## Aspergillus nidulans mycelium expressing ER-exit-defective UapA-DYDY-TurboID: streptavidin pull-downs with versus without added biotin (rows 1–330 of 660)

UapA is a uric acid–xanthine transporter of the Aspergillus nidulans plasma membrane. The DYDY mutant form is defective in leaving the endoplasmic reticulum. Here it is fused to TurboID, an engineered biotin ligase that tags proteins in its immediate surroundings once biotin is supplied. Mycelia were grown with or without added biotin, and biotinylated proteins were captured on streptavidin beads and compared.

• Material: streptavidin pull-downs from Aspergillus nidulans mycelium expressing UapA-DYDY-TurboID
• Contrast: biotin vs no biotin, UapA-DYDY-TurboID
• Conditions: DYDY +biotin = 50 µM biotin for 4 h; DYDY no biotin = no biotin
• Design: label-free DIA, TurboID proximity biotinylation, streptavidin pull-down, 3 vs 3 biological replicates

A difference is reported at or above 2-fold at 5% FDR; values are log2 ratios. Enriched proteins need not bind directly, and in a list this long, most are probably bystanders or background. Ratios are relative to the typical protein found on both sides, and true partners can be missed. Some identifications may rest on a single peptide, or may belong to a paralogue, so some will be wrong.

Of 2647 proteins compared, 660 were enriched.

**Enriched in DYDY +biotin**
• ANIA_09199, G protein-coupled receptor GPR1/2/3 C-terminal domain-containing protein [+4.9, 3/3 agree]
• ANIA_03130, Conserved proline-rich protein (AFU_orthologue AFUA_3G12990) [+4.9, 3/3 agree]
• ANIA_01873, Uncharacterized protein [+4.7, 3/3 agree]
• ANIA_01734, 3-dehydroshikimate dehydratase, putative (AFU_orthologue AFUA_6G08740) [+4.5, 3/3 agree]
• ANIA_02169, SNARE complex subunit (Syn8), putative (AFU_orthologue AFUA_2G15820) [+4.4, 3/3 agree]
• ANIA_10562, peptide-methionine (S)-S-oxide reductase [+4.3, 3/3 agree]
• ANIA_01161, Magnesium transporter [+4.2, 3/3 agree]
• ANIA_01210, M protein repeat protein (AFU_orthologue AFUA_1G10690) [+4.2, 3/3 agree]
• ANIA_06309, Mitotic checkpoint regulator, MAD2B-interacting-domain-containing protein [+4.1, 3/3 agree]
• ANIA_02472, Protein phosphatase, putative (AFU_orthologue AFUA_5G13740) [+4.1, 3/3 agree]
• ANIA_08714, Uncharacterized protein [+4.1, 3/3 agree]
• ANIA_05787, Rho GTPase activator (Bem3), putative (AFU_orthologue AFUA_6G06400) [+4.0, 3/3 agree]
• ANIA_00296, DUF3752 domain-containing protein [+4.0, 3/3 agree]
• ANIA_10156, ethanolamine kinase [+3.9, 3/3 agree]
• ANIA_08214, Queuine tRNA-ribosyltransferase accessory subunit 2 [+3.7, 3/3 agree]
• ptpA [+3.7, 3/3 agree]
• ANIA_06123, Nuclear speckle splicing regulatory protein 1 N-terminal domain-containing protein [+3.7, 3/3 agree]
• ANIA_00317, Actin cytoskeleton-regulatory complex protein END3 [+3.7, 3/3 agree]
• ANIA_00365, Uncharacterized protein [+3.6, 3/3 agree]
• ANIA_00356, gamma-glutamylcyclotransferase [+3.6, 3/3 agree]
• ANIA_00174, D-amino-acid oxidase [+3.6, 3/3 agree]
• ANIA_04441, ER associated DnaJ chaperone (Hlj1), putative (AFU_orthologue AFUA_4G07330) [+3.5, 3/3 agree]
• ANIA_08903, MFS peptide transporter, putative (AFU_orthologue AFUA_8G02550) [+3.5, 3/3 agree]
• ANIA_06493, Exocyst complex component SEC15 [+3.5, 3/3 agree]
• ANIA_00766, C6 finger domain protein, putative (AFU_orthologue AFUA_1G14280) [+3.5, 3/3 agree]
• ANIA_03919, Nuclear polyadenylated RNA-binding protein Nab2, putative (AFU_orthologue AFUA_6G08450) [+3.4, 3/3 agree]
• ANIA_03760, Conserved hypothetical portein (AFU_orthologue AFUA_7G04700) [+3.4, 3/3 agree]
• end3 [+3.4, 3/3 agree]
• ANIA_04618, Myb-like transcription factor (Eurofung) [+3.4, 3/3 agree]
• ANIA_10215, Peroxisomal targeting signal receptor [+3.3, 3/3 agree]
• ANIA_10203, ZIP family zinc transporter, putative (AFU_orthologue AFUA_8G04010) [+3.3, 3/3 agree]
• ANIA_06220, MFS transporter, putative (AFU_orthologue AFUA_2G13390) [+3.3, 3/3 agree]
• ANIA_02416, NEDD8-activating enzyme E1 catalytic subunit [+3.3, 3/3 agree]
• ANIA_06137, Transcription factor hoxa13 [+3.3, 3/3 agree]
• ANIA_03785, Component of the chromatin assembly complex (Eurofung) [+3.2, 3/3 agree]
• ANIA_06256, Peptidyl prolyl cis-trans isomerase Cyclophilin, putative (AFU_orthologue AFUA_2G12990) [+3.2, 3/3 agree]
• ANIA_09498, Tetratricopeptide repeat protein 1 (TTC1), putative (AFU_orthologue AFUA_6G10770) [+3.2, 3/3 agree]
• ANIA_01930, Integral membrane protein, putative (AFU_orthologue AFUA_6G07820) [+3.2, 3/3 agree]
• ANIA_02979, Uncharacterized protein [+3.2, 3/3 agree]
• ANIA_04331, DNA repair endonuclease (Eurofung) [+3.2, 3/3 agree]
• ANIA_03183, AT DNA binding protein, putative (AFU_orthologue AFUA_3G13230) [+3.1, 3/3 agree]
• ANIA_02516, Actin-associated protein (Eurofung) [+3.1, 3/3 agree]
• ANIA_00082, Phosducin-like protein (Eurofung) [+3.1, 3/3 agree]
• ANIA_02978, Uncharacterized protein [+3.1, 3/3 agree]
• ANIA_06337, Inhibitor I9 domain-containing protein [+3.1, 3/3 agree]
• ANIA_02881, Uncharacterized protein [+3.1, 3/3 agree]
• ANIA_06512, ABC transporter (Eurofung) [+3.0, 3/3 agree]
• ANIA_11164, Protein FYV10 [+3.0, 3/3 agree]
• ANIA_04584, D-aminoacyl-tRNA deacylase [+2.9, 3/3 agree]
• ANIA_04267, Uncharacterized protein [+2.9, 3/3 agree]
• ANIA_10168, Uncharacterized protein [+2.9, 3/3 agree]
• ANIA_02418, Vacuolar sorting protein [+2.8, 3/3 agree]
• ANIA_08660, Flavin-binding monooxygenase-like protein (AFU_orthologue AFUA_6G01900) [+2.8, 3/3 agree]
• ANIA_02070, Uncharacterized protein [+2.8, 3/3 agree]
• ANIA_11136, Mitochondrial import inner membrane translocase subunit [+2.8, 3/3 agree]
• ANIA_04742, Translation initiation factor SUI1, putative (AFU_orthologue AFUA_3G06260) [+2.8, 3/3 agree]
• ANIA_08135, Erythromycin biosynthesis protein CIII-like C-terminal domain-containing protein [+2.8, 3/3 agree]
• ANIA_03594, Vacuolar protein sorting-associated protein Vps5, putative (AFU_orthologue AFUA_4G12830) [+2.8, 3/3 agree]
• ANIA_01932, Peptide-methionine (R)-S-oxide reductase [+2.8, 3/3 agree]
• ANIA_05406, DNA topoisomerase 2 [+2.7, 3/3 agree]
• ANIA_07587, Glutaredoxin domain-containing protein [+2.7, 3/3 agree]
• ANIA_06570, Snf1 kinase complex beta-subunit Gal83, putative (AFU_orthologue AFUA_6G04500) [+2.7, 3/3 agree]
• ANIA_00401, GST N-terminal domain-containing protein [+2.7, 3/3 agree]
• ANIA_10450, tRNA (guanine(10)-N(2))-methyltransferase [+2.7, 3/3 agree]
• ANIA_07680, M protein repeat protein [+2.7, 3/3 agree]
• ANIA_04188, Protein transport protein Sec39, putative (AFU_orthologue AFUA_1G05810) [+2.7, 3/3 agree]
• ANIA_00050, Iso-orotate decarboxylase (Eurofung) [+2.7, 3/3 agree]
• ANIA_02022, Prion-inhibition and propagation HeLo domain-containing protein [+2.7, 3/3 agree]
• ANIA_03075, Zn(2)-C6 fungal-type domain-containing protein [+2.7, 3/3 agree]
• csnG [+2.7, 3/3 agree]
• ANIA_02263, Ribosome biogenesis GTPase Lsg1, putative (AFU_orthologue AFUA_5G06510) [+2.7, 3/3 agree]
• ANIA_03927, Inositol phosphosphingolipid phospholipase C (Eurofung) [+2.6, 3/3 agree]
• ANIA_02925, Peroxisomal ATPase PEX6 [+2.6, 3/3 agree]
• ANIA_09496, EXPERA domain-containing protein [+2.6, 3/3 agree]
• acrB [+2.6, 3/3 agree]
• ANIA_05600, Prenyltransferase, putative (AFU_orthologue AFUA_4G11350) [+2.6, 3/3 agree]
• ANIA_03102, histidine kinase [+2.6, 3/3 agree]
• ANIA_04774, Siroheme synthase, putative (AFU_orthologue AFUA_3G06600) [+2.6, 3/3 agree]
• ANIA_06328, DUF300 domain protein (AFU_orthologue AFUA_2G13512) [+2.6, 3/3 agree]
• ANIA_07566, Exonuclease, putative (AFU_orthologue AFUA_2G14950) [+2.6, 3/3 agree]
• ANIA_04252, High expression lethality protein Hel10, putative (AFU_orthologue AFUA_1G06580) [+2.6, 3/3 agree]
• rex3 [+2.6, 3/3 agree]
• ANIA_02130, Class E vacuolar protein-sorting machinery protein HSE1 [+2.6, 3/3 agree]
• ANIA_05632, SNF7 family protein (Cta1), putative (AFU_orthologue AFUA_4G11000) [+2.6, 3/3 agree]
• ANIA_04900, BZIP domain-containing protein [+2.6, 3/3 agree]
• ANIA_00419, Rhodopsin family protein (AFU_orthologue AFUA_1G04860) [+2.6, 3/3 agree]
• ANIA_06189, Bis(5'-adenosyl)-triphosphatase [+2.5, 3/3 agree]
• ANIA_05416, S-adenosyl-L-methionine-dependent methyltransferase [+2.5, 3/3 agree]
• ANIA_01428, N-acetylglucosamine-6-phosphate deacetylase [+2.5, 3/3 agree]
• ANIA_10705, Uncharacterized protein [+2.5, 3/3 agree]
• metE [+2.5, 3/3 agree]
• ddi1 [+2.5, 3/3 agree]
• ANIA_01229, Golgi SNAP receptor complex member 1 [+2.5, 3/3 agree]
• ANIA_05998, SET and MYND domain protein, putative (AFU_orthologue AFUA_2G10080) [+2.5, 3/3 agree]
• ANIA_07677, Microbody (Peroxisome) proliferation protein peroxin 24 (Eurofung) [+2.5, 3/3 agree]
• ANIA_08839, CRIB domain-containing protein [+2.5, 3/3 agree]
• ANIA_04899, Microbody (Peroxisome) biogenesis protein peroxin 19 (Eurofung) [+2.5, 3/3 agree]
• ANIA_07534, Glycosyl transferase, putative (AFU_orthologue AFUA_6G14040) [+2.5, 3/3 agree]
• ANIA_06045, Superoxide dismutase 1 copper chaperone [+2.5, 3/3 agree]
• ANIA_06729, MOSC domain protein (AFU_orthologue AFUA_7G05900) [+2.4, 3/3 agree]
• ANIA_05216, Single-stranded DNA endonuclease (Eurofung) [+2.4, 3/3 agree]
• ANIA_01945, HAD superfamily hydrolase, putative (AFU_orthologue AFUA_4G13290) [+2.4, 3/3 agree]
• ANIA_01383, mRNA stability protein [+2.4, 3/3 agree]
• ANIA_06033, ARF GTPase activator (Glo3), putative (Eurofung) [+2.4, 3/3 agree]
• ANIA_03820, Uncharacterized protein [+2.4, 3/3 agree]
• ANIA_02215, GRAM domain protein (AFU_orthologue AFUA_5G07100) [+2.4, 3/3 agree]
• ANIA_06450, Oxidoreductase, short-chain dehydrogenase/reductase family, putative (AFU_orthologue AFUA_5G01040) [+2.4, 3/3 agree]
• ANIA_10068, RING-type E3 ubiquitin transferase [+2.4, 3/3 agree]
• ANIA_08234, Glc8 protein [+2.4, 3/3 agree]
• ANIA_07575, Sterol-4-alpha-carboxylate 3-dehydrogenase ERG26, decarboxylating [+2.4, 3/3 agree]
• ANIA_05221, Chromosome segregation protein Spc105, putative (AFU_orthologue AFUA_2G04140) [+2.4, 3/3 agree]
• ANIA_01950, DUF907 domain protein (AFU_orthologue AFUA_4G13340) [+2.4, 3/3 agree]
• ANIA_02935, Chromatin modification-related protein EAF6 [+2.4, 3/3 agree]
• ANIA_03231, CorA family metal ion transporter (Eurofung) [+2.4, 3/3 agree]
• yaf9 [+2.4, 3/3 agree]
• ANIA_10970, DNA-directed RNA polymerase subunit [+2.4, 3/3 agree]
• ANIA_04278, 1-phosphatidylinositol 4-kinase [+2.4, 3/3 agree]
• ANIA_02689, Nuclear pore complex subunit Nup133, putative (AFU_orthologue AFUA_5G14040) [+2.4, 3/3 agree]
• ANIA_04736, DNA-(apurinic or apyrimidinic site) endonuclease 2 [+2.4, 3/3 agree]
• ANIA_10732, PX domain protein (AFU_orthologue AFUA_2G07450) [+2.4, 3/3 agree]
• ANIA_01940, Uncharacterized protein [+2.3, 3/3 agree]
• ANIA_02235, DNA-directed RNA polymerase III subunit [+2.3, 3/3 agree]
• ANIA_08749, Uncharacterized protein [+2.3, 3/3 agree]
• ANIA_10019, non-specific serine/threonine protein kinase [+2.3, 3/3 agree]
• ANIA_01039, Membrane-tethered transcription factor (SPT23), putative (AFU_orthologue AFUA_1G12550) [+2.3, 3/3 agree]
• ANIA_02484, Profilin [+2.3, 3/3 agree]
• ANIA_01768, VHS domain protein (AFU_orthologue AFUA_6G09080) [+2.3, 3/3 agree]
• ANIA_08868, Rheb small monomeric GTPase RhbA [+2.3, 3/3 agree]
• ANIA_03848, Uncharacterized protein [+2.3, 3/3 agree]
• ANIA_04264, MARVEL domain-containing protein [+2.3, 3/3 agree]
• ANIA_02273, DUF1770 domain-containing protein [+2.3, 3/3 agree]
• ANIA_08015, Splicing factor 3a subunit 3, putative (AFU_orthologue AFUA_5G02420) [+2.3, 3/3 agree]
• ANIA_05910, Paf1-domain-containing protein [+2.3, 3/3 agree]
• ANIA_00634, ADP-ribosylation factor family protein (AFU_orthologue AFUA_1G16970) [+2.3, 3/3 agree]
• cycA [+2.2, 3/3 agree]
• ANIA_01393, Large ribosomal subunit protein bL32m [+2.2, 3/3 agree]
• ANIA_04945, DUF7820 domain-containing protein [+2.2, 3/3 agree]
• ANIA_01673, Phospho-2-dehydro-3-deoxyheptonate aldolase [+2.2, 3/3 agree]
• ANIA_01192, Uncharacterized protein [+2.2, 3/3 agree]
• hxA [+2.2, 3/3 agree]
• ANIA_00837, DUF4045 domain-containing protein [+2.2, 3/3 agree]
• ANIA_10746, MOSC domain protein (AFU_orthologue AFUA_2G07820) [+2.2, 3/3 agree]
• ANIA_01120, Proline-rich, actin-associated protein Vrp1, putative (AFU_orthologue AFUA_1G11690) [+2.2, 3/3 agree]
• ANIA_04493, histone deacetylase [+2.2, 3/3 agree]
• ANIA_10827, Uncharacterized protein [+2.2, 3/3 agree]
• ANIA_10088, Protein phosphatase PP1 regulatory subunit Sds22, putative (AFU_orthologue AFUA_1G04800) [+2.2, 3/3 agree]
• ANIA_08797, Conserved fungal protein (AFU_orthologue AFUA_5G09640) [+2.2, 3/3 agree]
• ANIA_07011, Copper resistance protein Crd2, putative (AFU_orthologue AFUA_4G04318) [+2.2, 3/3 agree]
• ANIA_04450, UBX domain protein, putative (AFU_orthologue AFUA_4G07430) [+2.2, 3/3 agree]
• ANIA_04276, Reverse transcriptase Ty1/copia-type domain-containing protein [+2.2, 3/3 agree]
• ANIA_04919, Actin-related protein 2/3 complex subunit 5 [+2.1, 3/3 agree]
• toa2 [+2.1, 3/3 agree]
• ANIA_04189, Mitogen-activated protein kinase kinae mkk2 [+2.1, 3/3 agree]
• gem1 [+2.1, 3/3 agree]
• ANIA_07734, BHLH domain-containing protein [+2.1, 3/3 agree]
• ANIA_03973, Mitochondrial peroxiredoxin (Eurofung) [+2.1, 3/3 agree]
• ANIA_08170, NapB [+2.1, 3/3 agree]
• ANIA_10798, Immediate-early protein [+2.1, 3/3 agree]
• atg3 [+2.1, 3/3 agree]
• bfr2 [+2.1, 3/3 agree]
• ANIA_05056, Glucose-repressible gene protein [+2.1, 3/3 agree]
• ANIA_05804, DDHD domain protein (AFU_orthologue AFUA_2G07430) [+2.1, 3/3 agree]
• ANIA_00235, non-specific serine/threonine protein kinase [+2.1, 3/3 agree]
• ANIA_09120, DNA-directed RNA polymerase subunit beta [+2.1, 3/3 agree]
• ANIA_10874, Ubiquitin-conjugating enzyme Ubc6, putative (AFU_orthologue AFUA_4G04612) [+2.1, 3/3 agree]
• ANIA_05127, ER-golgi SNARE complex subunit Bet1 (Eurofung) [+2.1, 3/3 agree]
• ANIA_05966, C2H2-type domain-containing protein [+2.1, 3/3 agree]
• ANIA_08846, 1,3-beta-glucan biosynthesis protein, putative (AFU_orthologue AFUA_5G05770) [+2.1, 3/3 agree]
• ANIA_00575, DENN (AEX-3) domain protein (AFU_orthologue AFUA_6G11200) [+2.1, 3/3 agree]
• rvb1 [+2.0, 3/3 agree]
• ANIA_01172, G-patch domain protein, putative (AFU_orthologue AFUA_1G11070) [+2.0, 3/3 agree]
• ANIA_09303, Methyltransferase, putative (AFU_orthologue AFUA_3G13140) [+2.0, 3/3 agree]
• mri1 [+2.0, 3/3 agree]
• ANIA_00982, Uncharacterized protein [+2.0, 3/3 agree]
• ANIA_03987, TPR domain protein (AFU_orthologue AFUA_3G00240) [+2.0, 3/3 agree]
• ANIA_11867, Bacteriophage T5 Orf172 DNA-binding domain-containing protein [+2.0, 3/3 agree]
• ANIA_06086, F-box protein (Pof7), putative (AFU_orthologue AFUA_2G09240) [+2.0, 3/3 agree]
• ANIA_05675, UBX domain protein (Ubx5), putative (AFU_orthologue AFUA_7G04320) [+2.0, 3/3 agree]
• ANIA_06047, SNARE protein (Ufe1), putative (AFU_orthologue AFUA_2G09670) [+2.0, 3/3 agree]
• ANIA_04274, ADP-ribosylation factor GTPase-activating protein [+2.0, 3/3 agree]
• ANIA_01187, ER-bound oxygenase mpaB/mpaB'/Rubber oxygenase catalytic domain-containing protein [+2.0, 3/3 agree]
• ANIA_02442, Ubiquitin-protein ligase (Asi3), putative (AFU_orthologue AFUA_6G10590) [+2.0, 3/3 agree]
• ncs2 [+2.0, 3/3 agree]
• ANIA_06345, Vacuolar protein sorting protein Vps66, putative (AFU_orthologue AFUA_2G14220) [+2.0, 3/3 agree]
• ANIA_07617, Uncharacterized protein [+2.0, 3/3 agree]
• ANIA_07959, DUF1264 domain protein (AFU_orthologue AFUA_5G12830) [+1.9, 3/3 agree]
• ANIA_04749, ABC transporter domain-containing protein [+1.9, 3/3 agree]
• ANIA_05524, Metallo-beta-lactamase domain protein, putative (AFU_orthologue AFUA_6G12940) [+1.9, 3/3 agree]
• cwc24 [+1.9, 3/3 agree]
• ANIA_10844, fructose-2,6-bisphosphate 2-phosphatase [+1.9, 3/3 agree]
• ANIA_04145, NADH:flavin oxidoreductase/NADH oxidase N-terminal domain-containing protein [+1.9, 3/3 agree]
• ANIA_02456, Protein required for cell viability, putative (AFU_orthologue AFUA_6G10360) [+1.9, 3/3 agree]
• ANIA_00665, Coatomer subunit epsilon [+1.9, 3/3 agree]
• htaA [+1.9, 3/3 agree]
• ANIA_04580, Signal recognition particle subunit SRP14 [+1.9, 3/3 agree]
• ANIA_10880, AN1 zinc finger protein (AFU_orthologue AFUA_4G04280) [+1.9, 3/3 agree]
• ANIA_04122, Uncharacterized protein [+1.9, 3/3 agree]
• ANIA_04187, TATA-binding protein-associated factor mot1 [+1.9, 3/3 agree]
• ANIA_08836, non-specific serine/threonine protein kinase [+1.9, 3/3 agree]
• ANIA_04318, Microbody (Peroxisome) biogenesis protein peroxin 20 (Eurofung) [+1.9, 3/3 agree]
• ANIA_05116, Cell polarity protein (Alp11), putative (AFU_orthologue AFUA_1G07580) [+1.9, 3/3 agree]
• ANIA_03771, DUF814 domain protein, putative (AFU_orthologue AFUA_1G08820) [+1.9, 3/3 agree]
• ANIA_05589, glycerol kinase [+1.9, 3/3 agree]
• ANIA_10406, Exosome complex exonuclease Rrp4, putative (AFU_orthologue AFUA_3G05860) [+1.9, 3/3 agree]

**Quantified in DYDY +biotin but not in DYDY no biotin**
• ANIA_03166, Uncharacterized protein [3/3 replicates]
• ANIA_00246, Capsular associated protein, putative (AFU_orthologue AFUA_1G05300) [3/3 replicates]
• ANIA_10090, Uncharacterized protein [3/3 replicates]
• ANIA_02514, GCS light chain [3/3 replicates]
• ANIA_03033, DNA primase [3/3 replicates]
• ANIA_03309, Alpha-amylase, putative (AFU_orthologue AFUA_1G15150) [3/3 replicates]
• ANIA_05817, Glutamate 5-kinase (Eurofung) [3/3 replicates]
• ANIA_01669, DUF3835 domain-containing protein [3/3 replicates]
• ANIA_06288, Protein kinase regulator (Mob1), putative (AFU_orthologue AFUA_2G12390) [3/3 replicates]
• kfsA [3/3 replicates]
• ANIA_05399, DUF7053 domain-containing protein [3/3 replicates]
• dot1 [3/3 replicates]
• ANIA_06241, DUF7514 domain-containing protein [3/3 replicates]
• bglE [3/3 replicates]
• ANIA_10780, phosphatidylinositol-3,4,5-trisphosphate 3-phosphatase [3/3 replicates]
• ANIA_00409, Leucine Rich Repeat domain protein (AFU_orthologue AFUA_1G04960) [3/3 replicates]
• atg13 [3/3 replicates]
• ANIA_05807, MIT domain-containing protein [3/3 replicates]
• ANIA_05920, VPS9 domain protein, putative (AFU_orthologue AFUA_2G10890) [3/3 replicates]
• ANIA_07439, DNA polymerase epsilon subunit B [3/3 replicates]
• ANIA_07747, AB hydrolase-1 domain-containing protein [3/3 replicates]
• ANIA_00566, Integral membrane channel protein, putative (AFU_orthologue AFUA_6G11300) [3/3 replicates]
• ANIA_10029, Uncharacterized protein [3/3 replicates]
• ANIA_06005, Uncharacterized protein [3/3 replicates]
• ANIA_06548, Lysine decarboxylase-like protein (AFU_orthologue AFUA_6G04800) [3/3 replicates]
• ANIA_03208, ferric-chelate reductase (NADPH) [3/3 replicates]
• ANIA_01653, Diphthine--ammonia ligase [3/3 replicates]
• ANIA_03773, Uncharacterized protein [3/3 replicates]
• ANIA_08730, Uncharacterized protein [3/3 replicates]
• kipA [3/3 replicates]
• nar1 [3/3 replicates]
• ANIA_04369, Ras guanine-nucleotide exchange protein, putative (AFU_orthologue AFUA_4G06570) [3/3 replicates]
• ANIA_03171, Rho-like small GTPase, putative (AFU_orthologue AFUA_3G13340) [3/3 replicates]
• ANIA_00442, FRG1-like family protein [3/3 replicates]
• ANIA_00444, HECT-type E3 ubiquitin transferase [3/3 replicates]
• ANIA_09448, Uncharacterized protein [3/3 replicates]
• tcsA [3/3 replicates]
• ANIA_00692, GTP-binding protein (AFU_orthologue AFUA_1G13540) [3/3 replicates]
• ANIA_02747, DNA-directed RNA polymerase I, II, and III subunit Rpb6 (AFU_orthologue AFUA_1G05160) [3/3 replicates]
• ANIA_01645, Uncharacterized protein [3/3 replicates]
• ANIA_04076, PXA domain protein (AFU_orthologue AFUA_1G05540) [3/3 replicates]
• ANIA_03097, CBF1-interacting co-repressor CIR N-terminal domain-containing protein [3/3 replicates]
• ANIA_06677, COMPASS complex subunit Sdc1, putative (AFU_orthologue AFUA_7G05270) [3/3 replicates]
• ANIA_05660, Plasma membrane sensor transducer (Eurofung) [3/3 replicates]
• ANIA_01522, DUF962 domain protein (AFU_orthologue AFUA_8G05310) [3/3 replicates]
• ANIA_00781, DUF8004 domain-containing protein [3/3 replicates]
• ANIA_10071, RNA-binding protein, putative (AFU_orthologue AFUA_1G02510) [3/3 replicates]
• tlgB [3/3 replicates]
• ANIA_04032, Pre-mRNA-splicing factor ATP-dependent RNA helicase PRP16 [3/3 replicates]
• ANIA_08330, Alcohol dehydrogenase, zinc-containing, putative (AFU_orthologue AFUA_5G10220) [3/3 replicates]
• ANIA_01719, WSC domain-containing protein [3/3 replicates]
• ANIA_05683, Uncharacterized protein [3/3 replicates]
• ANIA_04917, Dynactin subunit 4 [3/3 replicates]
• ANIA_09306, Rhodopsin domain-containing protein [3/3 replicates]
• ANIA_08253, 20S-pre-rRNA D-site endonuclease NOB1 [3/3 replicates]
• ANIA_04818, histidine kinase [3/3 replicates]
• ANIA_10487, MFS transporter, putative (AFU_orthologue AFUA_6G08340) [3/3 replicates]
• ANIA_02277, BAR domain protein (AFU_orthologue AFUA_5G06340) [3/3 replicates]
• ANIA_03429, Isochorismatase family hydrolase, putative (AFU_orthologue AFUA_6G12220) [3/3 replicates]
• ANIA_01026, DASH complex subunit ASK1 [3/3 replicates]
• ANIA_08285, Serine/threonine protein kinase (Kin28), putative (AFU_orthologue AFUA_7G03720) [3/3 replicates]
• ANIA_08235, Uncharacterized protein [3/3 replicates]
• ANIA_07232, Rhodopsin domain-containing protein [3/3 replicates]
• ANIA_05993, Adhesin, putative (AFU_orthologue AFUA_2G10130) [3/3 replicates]
• ANIA_03743, Miscellaneous Zn(II)2Cys6 transcription factor (Eurofung) [3/3 replicates]
• ppe1 [3/3 replicates]
• ANIA_00661, Reverse transcriptase domain-containing protein [3/3 replicates]
• ANIA_03093, DIL and Ankyrin domain protein (AFU_orthologue AFUA_3G12450) [3/3 replicates]
• ANIA_00094, Zn(II)2Cys6 transcription factor (Eurofung) [3/3 replicates]
• ANIA_05224, ENTH domain protein (AFU_orthologue AFUA_2G04110) [3/3 replicates]
• ANIA_05726, C2H2-type domain-containing protein [3/3 replicates]
• ANIA_03970, Kinesin-like protein [3/3 replicates]
• bna5-1 [3/3 replicates]
• ANIA_00777, GAT domain-containing protein [3/3 replicates]
• ANIA_03956, Uncharacterized protein [3/3 replicates]
• ANIA_07633, Malate/L-lactate dehydrogenase, putative (AFU_orthologue AFUA_2G13810) [3/3 replicates]
• ANIA_08067, DUF455 domain protein (AFU_orthologue AFUA_5G01840) [3/3 replicates]
• ANIA_09404, C2H2 finger domain protein, putative (AFU_orthologue AFUA_3G04180) [3/3 replicates]
• ANIA_04721, RNA helicase [3/3 replicates]
• ANIA_07104, Protein kinase Yak1, putative (AFU_orthologue AFUA_4G03850) [3/3 replicates]
• ANIA_11138, CorA family metal ion transporter, putative (AFU_orthologue AFUA_5G05830) [3/3 replicates]
• ANIA_03450, non-specific serine/threonine protein kinase [3/3 replicates]
• imeB [3/3 replicates]
• atg1 [3/3 replicates]
• ANIA_05532, Formin binding protein, putative (AFU_orthologue AFUA_4G11860) [3/3 replicates]
• ANIA_07676, ABC bile acid transporter, putative (Eurofung) [3/3 replicates]
• ANIA_07604, DDHD domain protein (AFU_orthologue AFUA_2G15540) [3/3 replicates]
• ANIA_00568, Zn(II)2Cys6 transcription factor (Eurofung) [3/3 replicates]
• ANIA_01248, Trafficking protein particle complex II-specific subunit 65 IgD3 domain-containing protein [3/3 replicates]
• ANIA_01258, Uncharacterized protein [3/3 replicates]
• ANIA_07536, Mid2 domain-containing protein [3/3 replicates]
• pacC [3/3 replicates]
• ANIA_07083, DltD N-terminal domain protein (AFU_orthologue AFUA_8G00380) [3/3 replicates]
• ANIA_10271, Uncharacterized protein [3/3 replicates]
• ANIA_10289, DMATS type aromatic prenyltransferase, putative (JCVI) [3/3 replicates]
• ANIA_06826, Microfibrillar-associated protein MfaP1, putative (AFU_orthologue AFUA_5G12890) [3/3 replicates]
• ANIA_05136, Early meiotic induction protein 1 [3/3 replicates]
• ANIA_06066, Isochorismatase family hydrolase, putative (AFU_orthologue AFUA_2G08950) [3/3 replicates]
• prp5 [3/3 replicates]
• uncA [3/3 replicates]
• rglT, Transcription factor rglT [3/3 replicates]
• ANIA_08528, Beta-lactamase (AFU_orthologue AFUA_5G09790) [3/3 replicates]
• ANIA_09116, nicotinate phosphoribosyltransferase [3/3 replicates]
• ANIA_04614, RAVE subunit 2/Rogdi [3/3 replicates]
• ANIA_07925, Uncharacterized protein [3/3 replicates]
• epl1 [3/3 replicates]
• ANIA_07944, N-acetyltransferase domain-containing protein [3/3 replicates]
• ANIA_06299, DUF803 domain membrane protein (AFU_orthologue AFUA_2G07880) [3/3 replicates]
• ANIA_09409, DNA-binding protein HGH1, putative (AFU_orthologue AFUA_3G04260) [3/3 replicates]
• ANIA_10017, WD repeat protein (AFU_orthologue AFUA_5G11870) [3/3 replicates]
• ANIA_05667, Uncharacterized protein [3/3 replicates]
• ANIA_05892, Origin recognition complex subunit 4 [3/3 replicates]
• ANIA_03084, Lipase/serine esterase, putative (AFU_orthologue AFUA_3G12320) [3/3 replicates]
• ANIA_06684, Zn(II)2Cys6 transcription factor (Eurofung) [3/3 replicates]
• fmn1 [3/3 replicates]
• ANIA_06289, Intracellular protein transport protein (Sat1), putative (AFU_orthologue AFUA_2G12380) [3/3 replicates]
• ANIA_00412, Uncharacterized protein [3/3 replicates]
• palF [3/3 replicates]
• ANIA_05568, Leucine Rich Repeat domain protein (AFU_orthologue AFUA_4G11700) [3/3 replicates]
• ANIA_00203, ASTRA-associated protein 1 [3/3 replicates]
• ANIA_04884, RINT-1 family protein (AFU_orthologue AFUA_3G11130) [3/3 replicates]
• dus3 [3/3 replicates]
• apsA [3/3 replicates]
• ANIA_02408, HET domain protein (AFU_orthologue AFUA_1G17550) [3/3 replicates]
• ANIA_00051, Fe2OG dioxygenase domain-containing protein [3/3 replicates]
• ANIA_01943, Smr domain protein (AFU_orthologue AFUA_6G07850) [3/3 replicates]

Proteins enriched by biotin include membrane-trafficking factors such as the ER-associated DnaJ chaperone Hlj1, the SNARE subunit Syn8, the exocyst component Sec15 and the endocytic protein END3, alongside many uncharacterized proteins. Histones and ribosomal proteins, which often bind beads nonspecifically, tend to be relatively lower in the biotin-treated pull-downs. Enrichment reflects proximity to the bait during labelling, not necessarily direct binding.